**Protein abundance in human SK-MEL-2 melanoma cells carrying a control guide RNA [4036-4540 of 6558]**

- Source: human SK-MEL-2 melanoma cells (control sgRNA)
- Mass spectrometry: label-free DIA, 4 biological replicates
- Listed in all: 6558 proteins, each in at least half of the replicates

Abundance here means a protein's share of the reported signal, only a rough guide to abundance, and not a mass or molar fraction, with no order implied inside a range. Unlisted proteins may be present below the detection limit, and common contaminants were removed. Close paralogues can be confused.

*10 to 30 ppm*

| gene | protein name |
| --- | --- |
| AAGAB | Alpha- and gamma-adaptin-binding protein p34 |
| ABCB10 | ATP-binding cassette sub-family B member 10, mitochondrial |
| ABHD6 | Monoacylglycerol lipase ABHD6 |
| ACADS | Short-chain specific acyl-CoA dehydrogenase, mitochondrial |
| ACOT8 | Acyl-coenzyme A thioesterase 8 |
| ACSF2 | Medium-chain acyl-CoA ligase ACSF2, mitochondrial |
| ACSM2A/ACSM2B | Acyl-coenzyme A synthetase ACSM2A, mitochondrial |
| ACTR6 | Actin-related protein 6 |
| ACTR8 | Actin-related protein 8 |
| ADAM9 | Disintegrin and metalloproteinase domain-containing protein 9 |
| ADAT3 | Probable inactive tRNA-specific adenosine deaminase-like protein 3 |
| ADCK1 | AarF domain-containing protein kinase 1 |
| ADISSP | Adipose-secreted signaling protein |
| AFF1 | AF4/FMR2 family member 1 |
| AGPAT2 | 1-acyl-sn-glycerol-3-phosphate acyltransferase beta |
| AHCYL2 | Adenosylhomocysteinase 3 |
| AHR | Aryl hydrocarbon receptor |
| AIRIM | AFG2-interacting ribosome maturation factor |
| AK4 | Adenylate kinase 4, mitochondrial |
| AKT2 | RAC-beta serine/threonine-protein kinase |
| AKT3 | RAC-gamma serine/threonine-protein kinase |
| ALDH1A3 | Retinaldehyde dehydrogenase 3 |
| ALG2 | Alpha-1,3/1,6-mannosyltransferase ALG2 |
| ALKBH1 | Nucleic acid dioxygenase ALKBH1 |
| ALKBH2 | DNA oxidative demethylase ALKBH2 |
| ANAPC2 | Anaphase-promoting complex subunit 2 |
| ANAPC4 | Anaphase-promoting complex subunit 4 |
| ANKMY2 | Ankyrin repeat and MYND domain-containing protein 2 |
| ANKRD44 | Serine/threonine-protein phosphatase 6 regulatory ankyrin repeat subunit B |
| AP1G2 | AP-1 complex subunit gamma-like 2 |
| AP1S1 | AP-1 complex subunit sigma-1A |
| AP4E1 | AP-4 complex subunit epsilon-1 |
| APBB2 | Amyloid beta precursor protein binding family B member 2 |
| APOBEC3C | DNA dC->dU-editing enzyme APOBEC-3C |
| APOL2 | Apolipoprotein L2 |
| APP | Amyloid-beta precursor protein |
| ARG2 | Arginase-2, mitochondrial |
| ARHGEF10 | Rho guanine nucleotide exchange factor 10 |
| ARHGEF11 | Rho guanine nucleotide exchange factor 11 |
| ARHGEF12 | Rho guanine nucleotide exchange factor 12 |
| ARID1B | AT-rich interactive domain-containing protein 1B |
| ARL5B/ARL5A | ADP-ribosylation factor-like protein 5B |
| ARSL | Arylsulfatase L |
| ASCC2 | Activating signal cointegrator 1 complex subunit 2 |
| ASL | Argininosuccinate lyase |
| ASMTL | Probable bifunctional dTTP/UTP pyrophosphatase/methyltransferase protein |
| ATF7IP | Activating transcription factor 7-interacting protein 1 |
| ATG101 | Autophagy-related protein 101 |
| ATG12 | Ubiquitin-like protein ATG12 |
| ATP13A3 | Polyamine-transporting ATPase 13A3 |
| ATP4A | Potassium-transporting ATPase alpha chain 1 |
| ATPAF1 | ATP synthase mitochondrial F1 complex assembly factor 1 |
| ATR | Serine/threonine-protein kinase ATR |
| AVL9 | Late secretory pathway protein AVL9 homolog |
| BAD | Bcl2-associated agonist of cell death |
| BBX | HMG box transcription factor BBX |
| BCAP29 | B-cell receptor-associated protein 29 |
| BCKDHA | 2-oxoisovalerate dehydrogenase subunit alpha, mitochondrial |
| BLM | RecQ-like DNA helicase BLM |
| BOLA1 | BolA-like protein 1 |
| BPGM | Bisphosphoglycerate mutase |
| BPHL | Serine hydrolase BPHL |
| BRD2 | Bromodomain-containing protein 2 |
| BRD3 | Bromodomain-containing protein 3 |
| BRD8 | Bromodomain-containing protein 8 |
| BUB1B | Mitotic checkpoint serine/threonine-protein kinase BUB1 beta |
| C1GALT1 | Glycoprotein-N-acetylgalactosamine 3-beta-galactosyltransferase 1 |
| C5orf22 | UPF0489 protein C5orf22 |
| C6orf120 | UPF0669 protein C6orf120 |
| CAAP1 | Caspase activity and apoptosis inhibitor 1 |
| CAMSAP1 | Calmodulin-regulated spectrin-associated protein 1 |
| CAMSAP2 | Calmodulin-regulated spectrin-associated protein 2 |
| CARMIL1 | F-actin-uncapping protein LRRC16A |
| CARNMT1 | Carnosine N-methyltransferase |
| CASK | Peripheral plasma membrane protein CASK |
| CASP4 | Caspase-4 |
| CC2D1B | Coiled-coil and C2 domain-containing protein 1B |
| CCDC59 | Thyroid transcription factor 1-associated protein 26 |
| CCDC71L | Coiled-coil domain-containing protein 71L |
| CCDC97 | Coiled-coil domain-containing protein 97 |
| CCDC9B | Coiled-coil domain-containing protein 9B |
| CCNDBP1 | Cyclin-D1-binding protein 1 |
| CCNT1 | Cyclin-T1 |
| CD46 | Membrane cofactor protein |
| CD74 | HLA class II histocompatibility antigen gamma chain |
| CDC42BPA/CDC42BPB | Serine/threonine-protein kinase MRCK alpha |
| CDC42BPB | Serine/threonine-protein kinase MRCK beta |
| CDCA5 | Sororin |
| CENPH | Centromere protein H |
| CEP131 | Centrosomal protein of 131 kDa |
| CEP43 | Centrosomal protein 43 |
| CERS5 | Ceramide synthase 5 |
| CFAP157 | Cilia- and flagella-associated protein 157 |
| CHCHD5 | Coiled-coil-helix-coiled-coil-helix domain-containing protein 5 |
| CHEK1 | Serine/threonine-protein kinase Chk1 |
| CHM | Rab proteins geranylgeranyltransferase component A 1 |
| CHUK | Inhibitor of nuclear factor kappa-B kinase subunit alpha |
| CKAP2 | Cytoskeleton-associated protein 2 |
| CLASP2 | CLIP-associating protein 2 |
| CLN5 | Bis(monoacylglycero)phosphate synthase CLN5 |
| CLPTM1L | Lipid scramblase CLPTM1L |
| CMTM6 | CKLF-like MARVEL transmembrane domain-containing protein 6 |
| CNEP1R1 | Nuclear envelope phosphatase-regulatory subunit 1 |
| CNOT11 | CCR4-NOT transcription complex subunit 11 |
| COG4 | Conserved oligomeric Golgi complex subunit 4 |
| COG8 | Conserved oligomeric Golgi complex subunit 8 |
| COMMD6 | COMM domain-containing protein 6 |
| COMMD8 | COMM domain-containing protein 8 |
| COQ5 | 2-methoxy-6-polyprenyl-1,4-benzoquinol methylase, mitochondrial |
| COQ7 | NADPH-dependent 3-demethoxyubiquinone 3-hydroxylase, mitochondrial |
| COX14 | Cytochrome c oxidase assembly protein COX14 |
| CPS1 | Carbamoyl-phosphate synthase [ammonia], mitochondrial |
| CPSF4 | Cleavage and polyadenylation specificity factor subunit 4 |
| CRAT | Carnitine O-acetyltransferase |
| CROCC | Rootletin |
| CRTC2 | CREB-regulated transcription coactivator 2 |
| CSNK1G3 | Casein kinase I isoform gamma-3 |
| CSPG4 | Chondroitin sulfate proteoglycan 4 |
| CSRP2 | Cysteine and glycine-rich protein 2 |
| CST3 | Cystatin-C |
| CTBS | Di-N-acetylchitobiase |
| CTU1 | Cytoplasmic tRNA 2-thiolation protein 1 |
| CXXC1 | CXXC-type zinc finger protein 1 |
| CYP4F2 | Cytochrome P450 4F2 |
| CYTH3/CYTH1 | Cytohesin-3 |
| DAAM1 | Disheveled-associated activator of morphogenesis 1 |
| DAP | Death-associated protein 1 |
| DCAF8 | DDB1- and CUL4-associated factor 8 |
| DCP1A | mRNA-decapping enzyme 1A |
| DECR2 | Peroxisomal 2,4-dienoyl-CoA reductase [(3E)-enoyl-CoA-producing] |
| DHRS1 | Dehydrogenase/reductase SDR family member 1 |
| DHX35 | Probable ATP-dependent RNA helicase DHX35 |
| DICER1 | Endoribonuclease Dicer |
| DIS3L | DIS3-like exonuclease 1 |
| DNAAF5 | Dynein axonemal assembly factor 5 |
| DPH1 | 2-(3-amino-3-carboxypropyl)histidine synthase subunit 1 |
| DUS2 | tRNA-dihydrouridine(20) synthase [NAD(P)+]-like |
| DUSP23 | Dual specificity protein phosphatase 23 |
| DYNLL2 | Dynein light chain 2, cytoplasmic |
| ECE1 | Endothelin-converting enzyme 1 |
| EEF2K | Eukaryotic elongation factor 2 kinase |
| EHBP1 | EH domain-binding protein 1 |
| EML3 | Echinoderm microtubule-associated protein-like 3 |
| ENPP4 | Bis(5'-adenosyl)-triphosphatase ENPP4 |
| EOGT | EGF domain-specific O-linked N-acetylglucosamine transferase |
| EP400 | E1A-binding protein p400 |
| EPB41 | Protein 4.1 |
| EPG5 | Ectopic P granules protein 5 homolog |
| EPM2AIP1 | EPM2A-interacting protein 1 |
| EPN2/EPN3 | Epsin-2 |
| ERCC2 | General transcription and DNA repair factor IIH helicase subunit XPD |
| ERCC4 | DNA repair endonuclease XPF |
| ERCC6L | DNA excision repair protein ERCC-6-like |
| ERGIC2 | Endoplasmic reticulum-Golgi intermediate compartment protein 2 |
| ERMP1 | Endoplasmic reticulum metallopeptidase 1 |
| ESPL1 | Separin |
| EXOC2 | Exocyst complex component 2 |
| EXOC8 | Exocyst complex component 8 |
| EYA3 | Protein phosphatase EYA3 |
| EZH2 | Histone-lysine N-methyltransferase EZH2 |
| F8 | Coagulation factor VIII |
| FAM118B | Protein FAM118B |
| FAM8A1 | Protein FAM8A1 |
| FARS2 | Phenylalanine--tRNA ligase, mitochondrial |
| FHL3 | Four and a half LIM domains protein 3 |
| FIBP | Acidic fibroblast growth factor intracellular-binding protein |
| FIG4 | Polyphosphoinositide phosphatase |
| FIGNL1 | Fidgetin-like protein 1 |
| FITM2 | Acyl-coenzyme A diphosphatase FITM2 |
| FKBP11 | Peptidyl-prolyl cis-trans isomerase FKBP11 |
| FKRP | Ribitol 5-phosphate transferase FKRP |
| FMC1 | Protein FMC1 homolog |
| FMNL2 | Formin-like protein 2 |
| FNBP4 | Formin-binding protein 4 |
| FNTB | Protein farnesyltransferase subunit beta |
| FOCAD | Focadhesin |
| FOXJ3 | Forkhead box protein J3 |
| FRA10AC1 | Protein FRA10AC1 |
| FYTTD1 | UAP56-interacting factor |
| GABARAPL2 | Gamma-aminobutyric acid receptor-associated protein-like 2 |
| GAK | Cyclin-G-associated kinase |
| GATD1 | Glutamine amidotransferase-like class 1 domain-containing protein 1 |
| GDAP1 | Ganglioside-induced differentiation-associated protein 1 |
| GDE1 | Glycerophosphodiester phosphodiesterase 1 |
| GGT7 | Glutathione hydrolase 7 |
| GHDC | GH3 domain-containing protein |
| GLMP | Glycosylated lysosomal membrane protein |
| GLTP | Glycolipid transfer protein |
| GLUL | Glutamine synthetase |
| GLYR1 | Cytokine-like nuclear factor N-PAC |
| GOLGA1 | Golgin subfamily A member 1 |
| GOLGA5 | Golgin subfamily A member 5 |
| GOLM1 | Golgi membrane protein 1 |
| GOLT1B | Vesicle transport protein GOT1B |
| GPATCH8 | G patch domain-containing protein 8 |
| GPR143 | G-protein coupled receptor 143 |
| GSTM2 | Glutathione S-transferase Mu 2 |
| GSTM4 | Glutathione S-transferase Mu 4 |
| GTF2A1 | Transcription initiation factor IIA subunit 1 |
| GTF2E1 | General transcription factor IIE subunit 1 |
| GTF2H2C | General transcription factor IIH subunit 2-like protein |
| GTF2H3 | General transcription factor IIH subunit 3 |
| GTPBP6 | Putative GTP-binding protein 6 |
| GUF1 | Translation factor GUF1, mitochondrial |
| HABP4 | Intracellular hyaluronan-binding protein 4 |
| HAUS2 | HAUS augmin-like complex subunit 2 |
| HAUS4 | HAUS augmin-like complex subunit 4 |
| HAUS8 | HAUS augmin-like complex subunit 8 |
| HECTD3 | E3 ubiquitin-protein ligase HECTD3 |
| HLCS | Biotin--protein ligase |
| HMGCL | Hydroxymethylglutaryl-CoA lyase, mitochondrial |
| HPS5 | BLOC-2 complex member HPS5 |
| HPS6 | BLOC-2 complex member HPS6 |
| HSP90AA4P | Putative heat shock protein HSP 90-alpha A4 |
| HTT | Huntingtin |
| HYI | Putative hydroxypyruvate isomerase |
| IGF1R | Insulin-like growth factor 1 receptor |
| IGSF8 | Immunoglobulin superfamily member 8 |
| IL13RA2 | Interleukin-13 receptor subunit alpha-2 |
| IL18 | Interleukin-18 |
| IMPACT | Protein IMPACT |
| INPP5K | Inositol polyphosphate 5-phosphatase K |
| INTS1 | Integrator complex subunit 1 |
| INTS12 | Integrator complex subunit 12 |
| INTS13 | Integrator complex subunit 13 |
| INTS7 | Integrator complex subunit 7 |
| IRS2 | Insulin receptor substrate 2 |
| ISG15 | Ubiquitin-like protein ISG15 |
| ITGB6 | Integrin beta-6 |
| JADE1 | Protein Jade-1 |
| JADE2 | E3 ubiquitin-protein ligase Jade-2 |
| JUND | Transcription factor JunD |
| KAT8 | Histone acetyltransferase KAT8 |
| KBTBD2 | Kelch repeat and BTB domain-containing protein 2 |
| KDM1A | Lysine-specific histone demethylase 1A |
| KDM6A | Lysine-specific demethylase 6A |
| KIF1B | Kinesin-like protein KIF1B |
| KIF21A | Kinesin-like protein KIF21A |
| KIF3A | Kinesin-like protein KIF3A |
| KIFBP | KIF-binding protein |
| KIN | DNA/RNA-binding protein KIN17 |
| KRAS | GTPase KRas |
| KYAT1 | Kynurenine--oxoglutarate transaminase 1 |
| LCMT2 | tRNA wybutosine-synthesizing protein 4 |
| LDAH | Lipid droplet-associated hydrolase |
| LEF1 | Lymphoid enhancer-binding factor 1 |
| LIG3 | DNA ligase 3 |
| LIMCH1 | LIM and calponin homology domains-containing protein 1 |
| LIN9 | Protein lin-9 homolog |
| LIPA | Lysosomal acid lipase/cholesteryl ester hydrolase |
| LPCAT1 | Lysophosphatidylcholine acyltransferase 1 |
| LRMDA | Leucine-rich melanocyte differentiation-associated protein |
| LRRK1 | Leucine-rich repeat serine/threonine-protein kinase 1 |
| LUC7L3 | Luc7-like protein 3 |
| MALSU1 | Mitochondrial assembly of ribosomal large subunit protein 1 |
| MAN1A2 | Mannosyl-oligosaccharide 1,2-alpha-mannosidase IB |
| MAN2B1 | Lysosomal alpha-mannosidase |
| MAP2K4 | Dual specificity mitogen-activated protein kinase kinase 4 |
| MAP2K7 | Dual specificity mitogen-activated protein kinase kinase 7 |
| MAP7D3 | MAP7 domain-containing protein 3 |
| MAPK7 | Mitogen-activated protein kinase 7 |
| MAPK9 | Mitogen-activated protein kinase 9 |
| MBOAT1 | Membrane-bound glycerophospholipid O-acyltransferase 1 |
| MCOLN3 | Mucolipin-3 |
| MCU | Calcium uniporter protein, mitochondrial |
| MED16 | Mediator of RNA polymerase II transcription subunit 16 |
| MED17 | Mediator of RNA polymerase II transcription subunit 17 |
| MED20 | Mediator of RNA polymerase II transcription subunit 20 |
| MED22 | Mediator of RNA polymerase II transcription subunit 22 |
| MED23 | Mediator of RNA polymerase II transcription subunit 23 |
| MED6 | Mediator of RNA polymerase II transcription subunit 6 |
| MEF2A/MEF2D | Myocyte-specific enhancer factor 2A |
| MEN1 | Menin |
| MET | Hepatocyte growth factor receptor |
| METTL13 | eEF1A lysine and N-terminal methyltransferase |
| METTL5 | rRNA N(6)-adenosine-methyltransferase METTL5 |
| MFN1 | Mitofusin-1 |
| MIA | Melanoma-derived growth regulatory protein |
| MIA2 | Melanoma inhibitory activity protein 2 |
| MIA3 | Transport and Golgi organization protein 1 homolog |
| MICALL1 | MICAL-like protein 1 |
| MORF4L1 | Mortality factor 4-like protein 1 |
| MPC1 | Mitochondrial pyruvate carrier 1 |
| MPC2 | Mitochondrial pyruvate carrier 2 |
| MRPL57 | Large ribosomal subunit protein mL63 |
| MRPS10 | Small ribosomal subunit protein uS10m |
| MT-ND4 | NADH-ubiquinone oxidoreductase chain 4 |
| MT-ND5 | NADH-ubiquinone oxidoreductase chain 5 |
| MTFP1 | Mitochondrial fission process protein 1 |
| MTG1 | Mitochondrial ribosome-associated GTPase 1 |
| MTMR14 | Phosphatidylinositol-3,5-bisphosphate 3-phosphatase MTMR14 |
| MTMR2/CGN | Phosphatidylinositol-3,5-bisphosphate 3-phosphatase MTMR2 |
| MTX3 | Metaxin-3 |
| MYD88 | Myeloid differentiation primary response protein MyD88 |
| MYO1D | Unconventional myosin-Id |
| MYO5B | Unconventional myosin-Vb |
| NAGPA | N-acetylglucosamine-1-phosphodiester alpha-N-acetylglucosaminidase |
| NAV3 | Neuron navigator 3 |
| NCAPH2 | Condensin-2 complex subunit H2 |
| NCBP2AS2 | Protein NCBP2AS2 |
| NCK2 | Cytoplasmic protein NCK2 |
| NDUFAB1 | Acyl carrier protein, mitochondrial |
| NECTIN2 | Nectin-2 |
| NEMP1 | Nuclear envelope integral membrane protein 1 |
| NFKBIB | NF-kappa-B inhibitor beta |
| NFXL1 | NF-X1-type zinc finger protein NFXL1 |
| NFYC | Nuclear transcription factor Y subunit gamma |
| NIPBL | Nipped-B-like protein |
| NIPSNAP1 | Protein NipSnap homolog 1 |
| NMNAT1 | Nicotinamide/nicotinic acid mononucleotide adenylyltransferase 1 |
| NR3C1 | Glucocorticoid receptor |
| NRF1 | Nuclear respiratory factor 1 |
| NSMCE2 | E3 SUMO-protein ligase NSE2 |
| NSMCE4A | Non-structural maintenance of chromosomes element 4 homolog A |
| NTAN1 | Protein N-terminal asparagine amidohydrolase |
| NUB1 | NEDD8 ultimate buster 1 |
| NUBPL | Iron-sulfur cluster transfer protein NUBPL |
| NUDT12 | NAD-capped RNA hydrolase NUDT12 |
| NUDT16 | U8 snoRNA-decapping enzyme |
| NUDT16L1 | Tudor-interacting repair regulator protein |
| NUDT8 | Mitochondrial coenzyme A diphosphatase NUDT8 |
| ODR4 | Protein odr-4 homolog |
| ORC4 | Origin recognition complex subunit 4 |
| OSBPL11 | Oxysterol-binding protein-related protein 11 |
| OSBPL8 | Oxysterol-binding protein-related protein 8 |
| OTUD4 | OTU domain-containing protein 4 |
| OTUD5 | OTU domain-containing protein 5 |
| OTULIN | Ubiquitin thioesterase otulin |
| PACC1 | Proton-activated chloride channel |
| PANK2 | Pantothenate kinase 2, mitochondrial |
| PANK4 | 4'-phosphopantetheine phosphatase |
| PARG | Poly(ADP-ribose) glycohydrolase |
| PARP9 | Protein mono-ADP-ribosyltransferase PARP9 |
| PBRM1 | Protein polybromo-1 |
| PCYOX1L | Prenylcysteine oxidase 1-like |
| PFKFB3 | 6-phosphofructo-2-kinase/fructose-2,6-bisphosphatase 3 |
| PGK2 | Phosphoglycerate kinase 2 |
| PHLDA2 | Pleckstrin homology-like domain family A member 2 |
| PI4K2B | Phosphatidylinositol 4-kinase type 2-beta |
| PIGK | GPI-anchor transamidase |
| PIK3CB | Phosphatidylinositol 4,5-bisphosphate 3-kinase catalytic subunit beta isoform |
| PIP4P2 | Type 2 phosphatidylinositol 4,5-bisphosphate 4-phosphatase |
| PLCB3 | 1-phosphatidylinositol 4,5-bisphosphate phosphodiesterase beta-3 |
| PLXND1 | Plexin-D1 |
| POLE4 | DNA polymerase epsilon subunit 4 |
| POLG2 | DNA polymerase subunit gamma-2 |
| POLR3B | DNA-directed RNA polymerase III subunit RPC2 |
| POLR3D | DNA-directed RNA polymerase III subunit RPC4 |
| POU2F1 | POU domain, class 2, transcription factor 1 |
| PPCDC | Phosphopantothenoylcysteine decarboxylase |
| PPHLN1 | Periphilin-1 |
| PPIG | Peptidyl-prolyl cis-trans isomerase G |
| PPOX | Protoporphyrinogen oxidase |
| PPP1R35 | Protein phosphatase 1 regulatory subunit 35 |
| PRKAB1 | 5'-AMP-activated protein kinase subunit beta-1 |
| PRKCI | Protein kinase C iota type |
| PRMT7 | Protein arginine N-methyltransferase 7 |
| PRPF18 | Pre-mRNA-splicing factor 18 |
| PRPF39 | Pre-mRNA-processing factor 39 |
| PRRC2B | Protein PRRC2B |
| PTDSS1 | Phosphatidylserine synthase 1 |
| PTP4A1 | Protein tyrosine phosphatase type IVA 1 |
| PTP4A2 | Protein tyrosine phosphatase type IVA 2 |
| PTPRF | Receptor-type tyrosine-protein phosphatase F |
| PTTG1/PTTG2 | Securin |
| PXMP2 | Peroxisomal membrane protein 2 |
| R3HDM4 | R3H domain-containing protein 4 |
| RAB29 | Ras-related protein Rab-7L1 |
| RABAC1 | Prenylated Rab acceptor protein 1 |
| RAF1 | RAF proto-oncogene serine/threonine-protein kinase |
| RAPGEF1 | Rap guanine nucleotide exchange factor 1 |
| RAPGEF6 | Rap guanine nucleotide exchange factor 6 |
| RBBP6 | E3 ubiquitin-protein ligase RBBP6 |
| RBCK1 | RanBP-type and C3HC4-type zinc finger-containing protein 1 |
| RBMX2 | RNA-binding motif protein, X-linked 2 |
| RCHY1 | RING finger and CHY zinc finger domain-containing protein 1 |
| RECQL5 | ATP-dependent DNA helicase Q5 |
| RELCH | RAB11-binding protein RELCH |
| RIOK3 | Serine/threonine-protein kinase RIO3 |
| RMND5B/RMND5A | E3 ubiquitin-protein transferase RMND5B |
| RNF113A | E3 ubiquitin-protein ligase RNF113A |
| RPIA | Ribose-5-phosphate isomerase |
| RPP25 | Ribonuclease P protein subunit p25 |
| RPRD2 | Regulation of nuclear pre-mRNA domain-containing protein 2 |
| RPS4Y1 | Small ribosomal subunit protein eS4, Y isoform 1 |
| RPS6KA1 | Ribosomal protein S6 kinase alpha-1 |
| RPS6KB1 | Ribosomal protein S6 kinase beta-1 |
| RPTOR | Regulatory-associated protein of mTOR |
| RPUSD3 | Mitochondrial mRNA pseudouridine synthase RPUSD3 |
| RSBN1 | Lysine-specific demethylase 9 |
| RTN4IP1 | NAD(P)H oxidoreductase RTN4IP1, mitochondrial |
| RXRB | Retinoic acid receptor RXR-beta |
| S100B | Protein S100-B |
| SASH1 | SAM and SH3 domain-containing protein 1 |
| SAT2 | Thialysine N-epsilon-acetyltransferase |
| SCAF1 | Splicing factor, arginine/serine-rich 19 |
| SCAMP1 | Secretory carrier-associated membrane protein 1 |
| SCFD2 | Sec1 family domain-containing protein 2 |
| SCO2 | Protein SCO2 homolog, mitochondrial |
| SCRN2 | Secernin-2 |
| SCYL2 | SCY1-like protein 2 |
| SDC4 | Syndecan-4 |
| SEC24D | Protein transport protein Sec24D |
| SEPTIN6 | Septin-6 |
| SFSWAP | Splicing factor, suppressor of white-apricot homolog |
| SFXN2 | Sideroflexin-2 |
| SFXN4 | Sideroflexin-4 |
| SH3BP4 | SH3 domain-binding protein 4 |
| SH3D19 | SH3 domain-containing protein 19 |
| SIKE1 | Suppressor of IKBKE 1 |
| SLC12A4 | Solute carrier family 12 member 4 |
| SLC23A2 | Solute carrier family 23 member 2 |
| SLC26A6 | Solute carrier family 26 member 6 |
| SLC30A9 | Proton-coupled zinc antiporter SLC30A9, mitochondrial |
| SLC31A1 | High affinity copper uptake protein 1 |
| SLC4A7 | Sodium bicarbonate cotransporter 3 |
| SLC5A3 | Sodium/myo-inositol cotransporter |
| SLC5A6 | Sodium-dependent multivitamin transporter |
| SMAD5 | Mothers against decapentaplegic homolog 5 |
| SMARCA1 | SWI/SNF-related matrix-associated actin-dependent regulator of chromatin subfamily A member 1 |
| SMC5 | Structural maintenance of chromosomes protein 5 |
| SMIM12 | Small integral membrane protein 12 |
| SMYD3 | Histone-lysine N-methyltransferase SMYD3 |
| SNAP29 | Synaptosomal-associated protein 29 |
| SNX11 | Sorting nexin-11 |
| SOWAHC | Ankyrin repeat domain-containing protein SOWAHC |
| SOX9 | Transcription factor SOX-9 |
| SP1 | Transcription factor Sp1 |
| SP110 | Sp110 nuclear body protein |
| SPIN1 | Spindlin-1 |
| SPIRE1 | Protein spire homolog 1 |
| SRCAP | Helicase SRCAP |
| STAG1 | Cohesin subunit SA-1 |
| STARD7 | StAR-related lipid transfer protein 7, mitochondrial |
| SUPT7L | STAGA complex 65 subunit gamma |
| SUZ12 | Polycomb protein SUZ12 |
| SYNGR1 | Synaptogyrin-1 |
| TAF6L | TAF6-like RNA polymerase II p300/CBP-associated factor-associated factor 65 kDa subunit 6L |
| TANC1 | Protein TANC1 |
| TARS2 | Threonine--tRNA ligase, mitochondrial |
| TAX1BP1 | Tax1-binding protein 1 |
| TBC1D13 | TBC1 domain family member 13 |
| TBC1D9B | TBC1 domain family member 9B |
| TEAD1 | Transcriptional enhancer factor TEF-1 |
| TGS1 | Trimethylguanosine synthase |
| THOC7 | THO complex subunit 7 |
| THTPA | Thiamine-triphosphatase |
| TIMM8B | Mitochondrial import inner membrane translocase subunit Tim8 B |
| TLN2 | Talin-2 |
| TMEM167B | Protein kish-B |
| TMEM41B | Transmembrane protein 41B |
| TMSB10 | Thymosin beta-10 |
| TNFSF13B | Tumor necrosis factor ligand superfamily member 13B |
| TONSL | Tonsoku-like protein |
| TPD52L1 | Tumor protein D53 |
| TRAPPC8 | Trafficking protein particle complex subunit 8 |
| TRIM11 | E3 ubiquitin-protein ligase TRIM11 |
| TRIM3 | Tripartite motif-containing protein 3 |
| TRIP11 | Thyroid receptor-interacting protein 11 |
| TRMT13 | tRNA:m(4)X modification enzyme TRM13 homolog |
| TRMT61B | tRNA (adenine(58)-N(1))-methyltransferase, mitochondrial |
| TSC2 | Tuberin |
| TSEN54 | tRNA-splicing endonuclease subunit Sen54 |
| TSPAN14 | Tetraspanin-14 |
| TTC13 | Tetratricopeptide repeat protein 13 |
| TTF2 | Transcription termination factor 2 |
| TTK | Dual specificity protein kinase TTK |
| TYW3 | tRNA wybutosine-synthesizing protein 3 homolog |
| UBAC1 | Ubiquitin-associated domain-containing protein 1 |
| UBAP1 | Ubiquitin-associated protein 1 |
| UBR2 | E3 ubiquitin-protein ligase UBR2 |
| UBR5 | E3 ubiquitin-protein ligase UBR5 |
| UBXN4 | UBX domain-containing protein 4 |
| UCKL1 | Uridine-cytidine kinase-like 1 |
| UQCC5 | Ubiquinol-cytochrome c reductase complex assembly factor 5 |
| USP16 | Ubiquitin carboxyl-terminal hydrolase 16 |
| UXT | Protein UXT |
| VANGL1 | Vang-like protein 1 |
| VARS2 | Valine--tRNA ligase, mitochondrial |
| VPS33A | Vacuolar protein sorting-associated protein 33A |
| VPS35L | VPS35 endosomal protein-sorting factor-like |
| VPS50 | Syndetin |
| WASF1 | Actin-binding protein WASF1 |
| WBP4 | WW domain-binding protein 4 |
| WDR13 | WD repeat-containing protein 13 |
| WDR45 | WD repeat domain phosphoinositide-interacting protein 4 |
| WDR76 | WD repeat-containing protein 76 |
| WDR89 | WD repeat-containing protein 89 |
| WDTC1 | WD and tetratricopeptide repeats protein 1 |
| XRN1 | 5'-3' exoribonuclease 1 |
| YES1 | Tyrosine-protein kinase Yes |
| YPEL5 | Protein yippee-like 5 |
| ZBTB10 | Zinc finger and BTB domain-containing protein 10 |
| ZBTB21 | Zinc finger and BTB domain-containing protein 21 |
| ZBTB8OS | Protein archease |
| ZC3H7A | Zinc finger CCCH domain-containing protein 7A |
| ZEB2 | Zinc finger E-box-binding homeobox 2 |
| ZMIZ1 | Zinc finger MIZ domain-containing protein 1 |
| ZNF106 | Zinc finger protein 106 |
| ZNF208/ZFP2/ZNF768 | Zinc finger protein 208 |
| ZNF217 | Zinc finger protein 217 |
| ZNF346 | Zinc finger protein 346 |
| ZNF687 | Zinc finger protein 687 |
| ZNFX1 | NFX1-type zinc finger-containing protein 1 |
| ZWILCH | Protein zwilch homolog |